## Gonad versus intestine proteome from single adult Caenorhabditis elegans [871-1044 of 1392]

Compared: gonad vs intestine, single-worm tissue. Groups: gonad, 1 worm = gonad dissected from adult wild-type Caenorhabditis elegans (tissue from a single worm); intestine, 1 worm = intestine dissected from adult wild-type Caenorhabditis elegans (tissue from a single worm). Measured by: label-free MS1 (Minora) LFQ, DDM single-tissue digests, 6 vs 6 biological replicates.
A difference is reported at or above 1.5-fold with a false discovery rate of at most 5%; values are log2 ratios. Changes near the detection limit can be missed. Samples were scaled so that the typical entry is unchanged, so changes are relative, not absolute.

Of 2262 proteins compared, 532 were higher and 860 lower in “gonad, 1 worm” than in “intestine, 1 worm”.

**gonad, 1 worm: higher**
eif-1 (SUI1 domain-containing protein) [Q967F1]: +1.9, 6/6 agree; pck-1 (phosphoenolpyruvate carboxykinase (GTP)) [O44906]: +1.9, 5/6 agree; Y92H12BL.1 (Threonylcarbamoyladenosine tRNA methylthiotransferase) [Q8MXQ7]: +1.9, 6/6 agree; T13F2.2 (Putative RNA polymerase II transcriptional coactivator) [Q94045]: +1.9, 6/6 agree; rsp-1 (Probable splicing factor, arginine/serine-rich 1) [Q23121]: +1.9, 6/6 agree; cey-1 (CSD domain-containing protein) [O62213]: +1.9, 6/6 agree; fubl-2 (K Homology domain-containing protein) [Q23487]: +1.9, 6/6 agree; pqn-59 (Prion-like (glutamine/asparagine-rich) domain bearing protein pqn-59) [O61708]: +1.9, 6/6 agree; let-630 (Protein PTCD3 homolog, mitochondrial) [Q9N584]: +1.9, 6/6 agree; vig-1 (HABP4_PAI-RBP1 domain-containing protein) [H2KYR1]: +1.9, 6/6 agree; uaf-1 (Splicing factor U2AF 65 kDa subunit) [P90978]: +1.9, 6/6 agree; deps-1 (P-granule-associated protein deps-1) [Q9N303]: +1.9, 6/6 agree; fubl-1 (K Homology domain-containing protein) [Q17936]: +1.9, 6/6 agree.
lsm-7 (Sm domain-containing protein) [Q23543]: +1.9, 6/6 agree; mrps-6 (Mitochondrial Ribosomal Protein, Small) [O61791]: +1.9, 6/6 agree; T09A5.5 (Uncharacterized protein T09A5.5) [P45965]: +1.8, 6/6 agree; mrps-24 (Small ribosomal subunit protein uS3m) [Q688C0]: +1.8, 6/6 agree; hel-1 (Spliceosome RNA helicase DDX39B homolog) [Q18212]: +1.8, 6/6 agree; cct-1 (T-complex protein 1 subunit alpha) [P41988]: +1.8, 6/6 agree; dap-3 (Mammalian cell Death Associated Protein related) [G5EFC8]: +1.8, 6/6 agree; rab-8 (RAB family) [G5EFC1]: +1.8, 5/5 agree; mrps-7 (Small ribosomal subunit protein uS7m) [Q95Q11]: +1.8, 6/6 agree; gst-5 (Probable glutathione S-transferase 5) [Q09596]: +1.8, 5/5 agree; cisd-3.1 (CDGSH Iron Sulfur Domain protein homolog) [Q9U3A1]: +1.8, 6/6 agree; CELE_K10C3.5 (Tr-type G domain-containing protein) [O17944]: +1.8, 3/3 agree; snr-3 (Probable small nuclear ribonucleoprotein Sm D1) [Q10013]: +1.8, 6/6 agree.
C29E4.12 (Protein FMC1 homolog) [Q8MNU8]: +1.8, 4/4 agree; mrps-14 (Small ribosomal subunit protein uS14m) [P49391]: +1.8, 6/6 agree; bag-1 (BAG family molecular chaperone regulator 1) [O44739]: +1.8, 6/6 agree; hmg-1.1 (HMG box domain-containing protein) [G5EFV4]: +1.8, 6/6 agree; mrpl-44 (Large ribosomal subunit protein mL44) [P34384]: +1.8, 6/6 agree; hrpa-1 (Heterogeneous nuclear ribonucleoprotein A1) [Q22037]: +1.8, 6/6 agree; lea-1 (Plant Late Embryo Abundant (LEA) related) [H2FLL1]: +1.8, 6/6 agree; trm-1 (tRNA (guanine(26)-N(2))-dimethyltransferase) [Q23270]: +1.8, 4/4 agree; eif-6 (Eukaryotic translation initiation factor 6) [O62106]: +1.8, 6/6 agree; rpt-6 (26S proteasome regulatory subunit 8) [Q9XTT9]: +1.7, 6/6 agree; snr-1 (Small nuclear ribonucleoprotein Sm D3) [Q17348]: +1.7, 6/6 agree; hrpr-1 (Heterogeneous nuclear RibonucleoProtein (HnRNP) R homolog) [Q9NLD1]: +1.7, 6/6 agree; cct-4 (T-complex protein 1 subunit delta) [P47208]: +1.7, 6/6 agree.
scpl-4 (Mitochondrial import inner membrane translocase subunit TIM50) [Q22647]: +1.7, 6/6 agree; mrpl-22 (39S ribosomal protein L22, mitochondrial) [Q9XX18]: +1.7, 6/6 agree; tac-1 (Transforming acid coiled-coil-containing protein 1) [G5ECG0]: +1.7, 4/4 agree; C24D10.6 (CHCH domain-containing protein) [O44133]: +1.7, 6/6 agree; psd-1 (Phosphatidylserine decarboxylase proenzyme, mitochondrial) [Q10949]: +1.7, 6/6 agree; cct-3 (T-complex protein 1 subunit gamma) [Q9N4J8]: +1.7, 6/6 agree; CELE_Y53G8AR.6 (SAP domain-containing protein) [Q9N3G0]: +1.7, 6/6 agree; cct-8 (T-complex protein 1 subunit theta) [Q9N358]: +1.7, 6/6 agree; unc-132 (AAA_28 domain-containing protein) [O01619]: +1.7, 6/6 agree; mppb-1 (Mitochondrial-processing peptidase subunit beta) [Q23295]: +1.6, 4/4 agree; mrpl-37 (Mitochondrial Ribosomal Protein, Large) [O18199]: +1.6, 6/6 agree; cct-2 (T-complex protein 1 subunit beta) [P47207]: +1.6, 6/6 agree; garr-1 (Probable H/ACA ribonucleoprotein complex subunit 1-like protein) [Q9TYK1]: +1.6, 6/6 agree.
dhs-21 (L-xylulose reductase) [Q21929]: +1.6, 5/5 agree; mrps-33 (Mitochondrial Ribosomal Protein, Small) [Q19685]: +1.6, 6/6 agree; cars-1 (cysteine--tRNA ligase) [O76618]: +1.6, 6/6 agree; mrps-9 (Small ribosomal subunit protein uS9m) [P34388]: +1.6, 6/6 agree; mrpl-50 (39S ribosomal protein L50, mitochondrial) [Q22623]: +1.6, 6/6 agree; rpl-28 (Large ribosomal subunit protein eL28) [Q21930]: +1.6, 6/6 agree; rpb-8 (Probable DNA-directed RNA polymerases I, II, and III subunit RPABC3) [Q19826]: +1.6, 6/6 agree; clu-1 (Clustered mitochondria protein homolog) [P34466]: +1.5, 6/6 agree; cct-7 (T-complex protein 1 subunit eta) [Q9TZS5]: +1.5, 6/6 agree; rap-1 (Ras-related protein Rap-1) [Q18246]: +1.5, 6/6 agree; C39D10.7 (Chitin-binding type-2 domain-containing protein) [Q18529]: +1.5, 5/5 agree; dnc-3 (DyNactin Complex component) [Q965K5]: +1.5, 6/6 agree; dnj-13 (J domain-containing protein) [Q20774]: +1.5, 6/6 agree.
lsm-3 (U6 snRNA-associated Sm-like protein LSm3) [Q9U1W8]: +1.5, 6/6 agree; lin-53 (Probable histone-binding protein lin-53) [P90916]: +1.5, 6/6 agree; ubh-4 (Ubiquitin carboxyl-terminal hydrolase ubh-4) [Q09444]: +1.5, 6/6 agree; CELE_Y82E9BR.18 (Nuclear export mediator factor NEMF) [Q9BKR5]: +1.5, 6/6 agree; pinn-4 (Peptidyl-prolyl cis-trans isomerase) [Q9NAF9]: +1.5, 6/6 agree; pgam-5 (Serine/threonine-protein phosphatase Pgam5, mitochondrial) [Q09422]: +1.5, 6/6 agree; snr-7 (Probable small nuclear ribonucleoprotein G) [Q9N4G9]: +1.5, 6/6 agree; ran-1 (GTP-binding nuclear protein ran-1) [O17915]: +1.4, 6/6 agree; rpn-7 (26S proteasome non-ATPase regulatory subunit 6) [Q20585]: +1.4, 6/6 agree; aly-3 (FoP_duplication domain-containing protein) [Q21559]: +1.4, 6/6 agree; acdh-13 (Acyl CoA DeHydrogenase) [H2KYN3]: +1.4, 5/5 agree; nfs-1 (cysteine desulfurase) [O61741]: +1.4, 6/6 agree; gut-2 (U6 snRNA-associated Sm-like protein LSm2) [P92022]: +1.4, 6/6 agree.
CELE_Y65B4A.6 (RNA helicase) [Q9BL61]: +1.4, 6/6 agree; icd-1 (Transcription factor BTF3 homolog) [Q18885]: +1.4, 6/6 agree.

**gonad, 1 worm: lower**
rer-1 (Protein RER1 homolog) [P52879]: -2.4, 2/2 agree; acaa-2 (ACetyl-CoA Acyltransferase 2 homolog) [O45552]: -2.4, 6/6 agree; abtm-1 (ABC Transporter, Mitochondrial) [G4SRS5]: -2.4, 5/5 agree; CELE_K07E3.4 (formate--tetrahydrofolate ligase) [Q21284]: -2.4, 6/6 agree; acs-14 (Fatty Acid CoA Synthetase family) [Q19339]: -2.4, 6/6 agree; CELE_F02E9.1 (Vacuolar ATPase assembly protein VMA22) [O01314]: -2.4, 2/2 agree; daf-22 (Non-specific lipid-transfer protein-like 2) [G5EDP2]: -2.4, 6/6 agree; did-2 (Doa4-Independent Degradation, homologous to yeast Did2) [Q9TXI3]: -2.4, 6/6 agree; exl-1 (Chloride intracellular channel exl-1) [O45405]: -2.4, 3/3 agree; eat-6 (Sodium/potassium-transporting ATPase subunit alpha) [P90735]: -2.4, 6/6 agree; odr-4 (Odorant response abnormal protein 4) [Q8I7F8]: -2.4, 5/5 agree; mec-12 (Tubulin alpha-3 chain) [P91910]: -2.3, 6/6 agree; dao-3 (methenyltetrahydrofolate cyclohydrolase) [Q21285]: -2.3, 3/3 agree; coq-6 (Ubiquinone biosynthesis monooxygenase COQ6, mitochondrial) [O01884]: -2.3, 3/3 agree; CELE_R07E5.7 (Uncharacterized protein) [Q21821]: -2.3, 4/4 agree; Y37D8A.2 (Putative phospholipase B-like 1) [Q9XWV2]: -2.3, 4/4 agree; sca-1 (Calcium-transporting ATPase) [G5EEK8]: -2.3, 6/6 agree; unc-108 (Ras-related protein Rab-2) [A0A2C9C2Y0]: -2.3, 6/6 agree; Y75B8A.31 (FAM172 family protein homolog Y75B8A.31) [Q9XW78]: -2.3, 3/3 agree; lmtr-5 (Late endosomal/lysosomal adaptor and MAPK and MTOR activator 5) [O17268]: -2.3, 3/3 agree; fgt-1 (Facilitated glucose transporter protein 1) [O44827]: -2.2, 4/4 agree; ampd-1 (AMP deaminase) [A0A2C9C377]: -2.2, 5/5 agree; C33F10.14 (Semialdhyde_dh domain-containing protein) [Q5DX36]: -2.2, 4/4 agree.
CELE_ZK858.6 (Transmembrane 9 superfamily member) [B3WFW5]: -2.2, 2/2 agree; atln-1 (GB1/RHD3-type G domain-containing protein) [Q9BMU4]: -2.2, 5/5 agree; cox-6c (COX6C domain-containing protein) [O76367]: -2.2, 6/6 agree; algn-2 (Alpha-1,3/1,6-mannosyltransferase ALG2) [Q19265]: -2.2, 3/3 agree; CELE_R06C1.4 (RRM domain-containing protein) [O62337]: -2.2, 6/6 agree; gcsh-2 (Glycine cleavage system H protein) [Q20634]: -2.2, 4/4 agree; iff-2 (Eukaryotic translation initiation factor 5A-2) [Q20751]: -2.2, 6/6 agree; mpc-2 (Probable mitochondrial pyruvate carrier 2) [O01578]: -2.2, 5/5 agree; oatr-1 (Probable ornithine aminotransferase, mitochondrial) [Q18040]: -2.2, 6/6 agree; mec-7 (Tubulin beta-1 chain) [P12456]: -2.1, 6/6 agree; plin-1 (Perilipin-1 homolog) [A8WHP8]: -2.1, 6/6 agree; F13E6.1 (Uncharacterized protein F13E6.1) [P55326]: -2.1, 6/6 agree; rnst-2 (Ribonuclease T2 protein rnst-2) [O61887]: -2.1, 2/2 agree; lec-12 (Galectin) [Q5ZR27]: -2.1, 4/4 agree; CELE_ZK228.3 (Acetyltransf_18 domain-containing protein) [O46009]: -2.1, 3/3 agree; pyr-1 (Multifunctional protein pyr-1) [Q18990]: -2.1, 6/6 agree; erp-44.1 (Thioredoxin domain-containing protein) [Q304D5]: -2.1, 5/5 agree; F27D4.1 (Probable electron transfer flavoprotein subunit alpha, mitochondrial) [Q93615]: -2.1, 6/6 agree; ndx-9 (NAD-capped RNA hydrolase ndx-9) [Q19427]: -2.1, 2/2 agree; CELE_M02H5.8 (30S ribosomal protein S15) [A0A0K3AVS5]: -2.1, 6/6 agree; strl-1 (Steroidogenic acute regulatory-like protein 1) [O17883]: -2.1, 3/3 agree; clec-47 (C-type lectin domain-containing protein) [O18076]: -2.0, 2/2 agree; crt-1 (Calreticulin) [P27798]: -2.0, 6/6 agree.
mrp-4 (Multidrug resistance-associated protein 1) [G5EFP3]: -2.0, 3/3 agree; nduo-5 (NADH-ubiquinone oxidoreductase chain 5) [P24896]: -2.0, 6/6 agree; men-1 (Malic enzyme) [Q9U296]: -2.0, 6/6 agree; CELE_Y71H10B.1 (Cytosolic purine 5'-nucleotidase) [Q95X21]: -2.0, 6/6 agree; sly-1 (SLY1 homolog) [Q20364]: -2.0, 5/5 agree; CELE_F41G3.6 (DUF2013 domain-containing protein) [Q20287]: -2.0, 5/5 agree; CELE_Y45G5AL.1 (Late endosomal/lysosomal adaptor and MAPK and MTOR activator 1) [Q8WTM0]: -2.0, 4/4 agree; ndus-8 (Probable NADH dehydrogenase [ubiquinone] iron-sulfur protein 8, mitochondrial) [Q22619]: -2.0, 6/6 agree; sec-61.b (Protein transport protein Sec61 subunit beta) [Q95XS2]: -2.0, 6/6 agree; cdc-42 (Cell division control protein 42 homolog) [Q05062]: -2.0, 6/6 agree; nra-2 (Nicalin) [A5JYX8]: -2.0, 5/5 agree; enpl-1 (Endoplasmin homolog) [Q22235]: -1.9, 6/6 agree; misc-1 (Mitochondrial 2-oxoglutarate/malate carrier protein) [P90992]: -1.9, 6/6 agree; asp-4 (Aspartic protease 4) [Q21966]: -1.9, 6/6 agree; tba-4 (Tubulin alpha chain) [G5EDD4]: -1.9, 5/5 agree; cpr-5 (Cathepsin B-like cysteine proteinase 5) [P43509]: -1.9, 5/5 agree; 4D656 (Endoplasmic reticulum transmembrane protein) [G5EBI0]: -1.9, 6/6 agree; CELE_Y37E11B.5 (tRNA-dihydrouridine(47) synthase) [Q9TYN2]: -1.9, 4/4 agree; mct-6 (MFS domain-containing protein) [O17328]: -1.9, 5/5 agree; sel-9 (Suppressor/enhancer of lin-12 protein 9) [O17528]: -1.9, 5/5 agree; ivd-1 (Isovaleryl-CoA dehydrogenase, mitochondrial) [G5EEH6]: -1.9, 6/6 agree; spds-1 (PABS domain-containing protein) [B4E3X6]: -1.9, 5/5 agree; maoc-1 (MAO-C-like dehydratase domain) [Q19058]: -1.9, 5/5 agree.
coq-8 (Atypical kinase coq-8, mitochondrial) [Q18486]: -1.9, 4/4 agree; dbn-1 (DreBriN 1/DreBriN-like (Where Drebrin is from Developmentally REgulated BRaIN protein) family homolog) [Q9XUT0]: -1.9, 3/3 agree; nsf-1 (Vesicle-fusing ATPase) [Q94392]: -1.9, 5/5 agree; CELE_Y71F9AL.9 (CUE domain-containing protein) [Q9N4I3]: -1.8, 6/6 agree; gas-1 (Probable NADH dehydrogenase [ubiquinone] iron-sulfur protein 2, mitochondrial) [Q93873]: -1.8, 6/6 agree; E02H1.6 (Adenylate kinase isoenzyme 6 homolog) [Q09527]: -1.8, 3/3 agree; ubc-12 (NEDD8-conjugating enzyme ubc-12) [Q9XVK5]: -1.8, 6/6 agree; D1044.1 (Uncharacterized kinase-like protein D1044.1) [P41949]: -1.8, 4/4 agree; B0228.7 (S-methyl-5'-thioadenosine phosphorylase) [Q09438]: -1.8, 4/4 agree; arl-1 (ADP-ribosylation factor-like protein 1) [Q20758]: -1.8, 3/3 agree; mtrr-1 (Methionine synthase reductase) [Q17574]: -1.8, 5/5 agree.

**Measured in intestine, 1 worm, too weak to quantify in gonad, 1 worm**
pfut-1 (GDP-fucose protein O-fucosyltransferase 1) [Q18014]: 6/6 replicates; Y73F4A.1 (DOMON domain-containing protein Y73F4A.1) [Q9XWC2]: 6/6 replicates; cest-2.1 (COesterase domain-containing protein) [G5EDJ7]: 5/6 replicates; cyp-29a2 (CYtochrome P450 family) [G5EC97]: 5/6 replicates; alg-2 (Protein argonaute) [O16720]: 5/6 replicates; cest-5.2 (Carboxyl ESTerase domain containing) [Q17542]: 5/6 replicates; CELE_F52G2.3 (RSD-2 domain-containing protein) [O62256]: 6/6 replicates; arrd-25 (Arrestin_C domain-containing protein) [Q17624]: 5/6 replicates; C36B7.6 (Cleft lip and palate transmembrane protein 1 homolog) [Q966P8]: 5/6 replicates; ubc-14 (UBC core domain-containing protein) [Q9U1Q1]: 6/6 replicates; ttm-1 (Zinc transporter ttm-1) [O45923]: 5/6 replicates; C24A3.4 (Alpha-methylacyl-CoA racemase) [Q18122]: 5/6 replicates; ain-2 (ALG-1 INteracting protein) [H2KY58]: 6/6 replicates; apa-2 (AP-2 complex subunit alpha) [Q22601]: 5/6 replicates.